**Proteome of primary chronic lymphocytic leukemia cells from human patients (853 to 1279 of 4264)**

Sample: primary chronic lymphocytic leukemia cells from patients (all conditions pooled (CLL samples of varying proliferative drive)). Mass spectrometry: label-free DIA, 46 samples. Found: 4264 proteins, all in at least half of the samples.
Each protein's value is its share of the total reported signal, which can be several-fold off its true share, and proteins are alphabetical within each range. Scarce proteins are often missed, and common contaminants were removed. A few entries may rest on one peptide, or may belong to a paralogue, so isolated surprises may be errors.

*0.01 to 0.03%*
ABRACL
ACADVL
ACOT13
ACTR1A
ADAR
ADD1
ADK
ADPRS
ALB
ALDH16A1
ALDOC
AP1B1
AP1G1
AP1M1
APPL1
ARCN1
ARF6
ARHGAP1
ARHGAP4
ARL8A
ATAD3A
ATOX1
ATP5F1E/ATP5F1EP2
ATP5MJ
ATP6V1B2
BASP1
BCAT2
BIN1
BIN2
BTK
CACYBP
CBFB
CBR1
CGGBP1
CHCHD2
CHD4
CHMP1B
CHMP4B
CLIC4
CLIC6/CLIC5
CMAS
CNBP
CNPY3
COPZ1
CORO1B
COX17
CPNE3
CPSF7
CTSD
CTSS
CTSZ
DARS2
DCUN1D5
DDX23
DDX39A
DDX3Y
DDX46
DDX49
DERL1
DHRS7
DIABLO
DOCK2
DPYSL2
EIF2S1
EIF2S3
EIF3G
EIF3I
EIF3K
EIF4B
ELANE
ENTPD1
EPRS1
ETF1
EVL
FABP5
FARSB
FKBP4
FMNL1
FNBP1
GARS1
GART
GCLC
GET3
GNAI3
GPX4
HARS1
HBA1
HEBP2
HIBADH
HLA-A
HLA-DOB
HLA-DPB1
HLA-F
HPCAL1
HSD17B11
HSD17B4
IKZF1
IPO5
IST1
KARS1
LHPP
LIMD2
LPXN
LRRC47
LSM8
MAN2C1
MAP4
MCCC1
MCCC2
MCTS1
MLEC
MOGS
MTAP
NAP1L1
NAPA
NCKAP1L
NDUFA10
NDUFA2
NDUFA5
NDUFAB1
NDUFB10
NDUFB3
NDUFB4
NDUFS2
NDUFS3
NDUFV2
NEDD8
NPC2
NSUN2
NUCKS1
NUDC
NUDT21
NUP93
OLA1
OTUB1
PACS1
PAFAH1B2
PCNA
PDAP1
PDCD10
PGRMC2
PLCH1
PLEKHA4
PLIN3
PLP2
PLPBP
POLR2L
PPP1CB
PPP1R12A
PPP1R7
PPP3CA
PRKACA
PRPF31
PRPF6
PSMC5
PSMC6
PSMD11
PSMD13
PSMD2
PSMD5
PSMD8
PSMD9
PSPC1
PTBP3
PTPN1
PYGB
PYM1
Q6ZSR6, Putative uncharacterized protein FLJ45256
RAB14
RAB5B
RAD21
RANBP2
RASSF2
RAVER1
RBM12
RBM17
RBM25
RHOC
RHOG
RIPOR2
RO60
RPL21
RPL26
RPRD1B
RPS24
RSL1D1
RTTN
S100A8
SCAMP4
SCP2
SEPHS1
SF3A1
SF3B4
SLC25A25/SLC25A23
SMAP
SMARCA5
SNRNP40
SNRPD1
SNX6
SOD2
SON
SP140L
SPCS2
SSR1
SSR4
STK4
STRBP
STT3A
TBCB
TCERG1
TERF2IP
TES
THYN1
TIMM13
TIMM8A
TMEM43
TNPO1
TPR
TRA2A
TSFM
TSG101
TSN
TSTD1
TYMP
U2SURP
UBA6
UBE2K
UFC1
UFL1
UGGT2
UQCR10
UQCRB
USO1
USP14
VAMP8
VAPA
VAT1
VCL
VPS13C
VPS26A
YARS1
ZRANB2

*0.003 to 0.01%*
ABCF1
ABI1
ACOT1
ADD3
ADH6
AFG3L2
AHSA1
AIMP2
ANXA4
AP2S1
AP3B1
APOBEC3C
ARGLU1
ARHGAP9
ARHGEF6
ARL6IP4
ARL8B
ATP5IF1
ATP5MF
ATP6V1A
BPNT1
BRD4
CAPN2
CAST
CBR3
CBX5
CCS
CDC5L
CDIPT
CDKN1B
CHTOP
CNPY2
COPB2
COPG1
CORO1C
CPT1A
CSNK2B
CSRP1
CSTF2
CZIB
DDX21
DDX42
DEF6
DNPH1
DOCK8
ECHDC1
EFHD2
EIF3D
EIF3M
ELF1
ELMO1
ELOF1
EMD
EML2
EXOSC8
FAM107B
FDPS
FEN1
FIS1
FKBP2
FLOT2
G3BP1
GCA
GNPDA1
GON7
GPD2
GPSM3
GRK2
GZMH
HIBCH
HINT1
HMGCL
HMGN1
HVCN1
IDH3B
IDH3G
IFI30
ISG20
ISOC1
ITGB2
LANCL1
LARS1
LBR
LMAN1
LMNA
LMO7
LNPEP
LONP1
LRRC59
MAP2K1
MAT2A
MAT2B
MGST2
MICAL1
MS4A1
MYDGF
NAA15
NARS1
NCBP1
NCBP2
NDUFB8
NDUFC2
NDUFS5
NDUFS7
NIBAN3
NMT1
NOP10
NRAS
NT5C
NTF3
NUBP1
OAS2
OCIAD1
OPA1
OSTF1
PAFAH1B3
PAX5
PDCD5
PFDN2
PIK3R1
PPP1R2
PPP6R1
PRKAR1A
PRPF40A
PRPSAP2
PSMB3
PSMC4
PSMD12
PSMD3
PSMD4
PSMD6
PSMD7
RAB21
RAB6A
RAB8A
RAD50
RANGAP1
RB1
RBM3
RELA
RGS10
RPL37
RPLP1
RPS10
RPS27
RPS5
RPS6KA3
RTCA
SART1
SCCPDH
SCRN1
SEC13
SEC24C
SEC31A
SEC61A1
SERPINB6
SF3B6
SMU1
SORD
SP100
SRRM1
SRSF10
STAT1
STK10
STK26
SUDS3
SUN2
TARS1
THUMPD1
TIMM9
TKFC
TMOD3
TOMM22
TOMM70
TRAP1
TRIR
TXNL1
UFD1
UGGT1
UQCRH
USP39
VTA1
WDFY4
XPO1
XRN2